Selenoprotein W (SELENOW) in Sus scrofa

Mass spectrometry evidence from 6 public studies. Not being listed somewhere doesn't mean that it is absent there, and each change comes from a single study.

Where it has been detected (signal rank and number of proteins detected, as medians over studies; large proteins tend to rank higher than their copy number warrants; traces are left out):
heart left ventricle | no. 960 of 3500 (1 study)
endometrium | no. 2100 of 5100 (1 study)
lung | no. 3300 of 6100 (1 study)
pancreatic ductal organoids | no. 5800 of 8300 (1 study)

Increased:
longissimus dorsi muscle of large-body Lijiang pigs | 6 months vs 0 months old, large-body Lijiang pigs | 8.7× (n=3)
longissimus dorsi muscle of small-body Lijiang pigs | 6 months vs 0 months old, small-body Lijiang pigs | 10× (n=3)

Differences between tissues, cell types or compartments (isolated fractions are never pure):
gastrointestinal mucus of adult pig | jejunum vs proximal colon | 1.4× higher (n=3)